Title: E1BSR5 – PWI domain-containing protein, Gallus gallus

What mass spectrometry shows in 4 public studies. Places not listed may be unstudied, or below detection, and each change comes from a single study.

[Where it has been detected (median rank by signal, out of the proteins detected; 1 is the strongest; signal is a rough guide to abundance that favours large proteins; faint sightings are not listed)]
- chondrogenic micromass culture — rank 800 of 5900 (1 study)
- bursa of Fabricius (Gallus gallus with Reticuloendotheliosis virus) — rank 1000 of 5600 (1 study)
- midbrain — rank 2000 of 5800 (1 study)

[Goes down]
- chondrogenic micromass cultures from chicken embryonic limb bud chondroprogenitor cells; day 15 vs day 1 of chondrogenic culture: 1.8x (n=3)
- chondrogenic micromass cultures from chicken embryonic limb bud chondroprogenitor cells; day 6 vs day 1 of chondrogenic culture: 2.3x (n=3)

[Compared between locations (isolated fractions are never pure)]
- Gallus gallus embryo cells; migrasomes (collagen) vs cell body: 1.7x lower (n=3)
- Gallus gallus embryo cells; migrasomes (trypsin) vs cell body: 2.4x lower (n=2)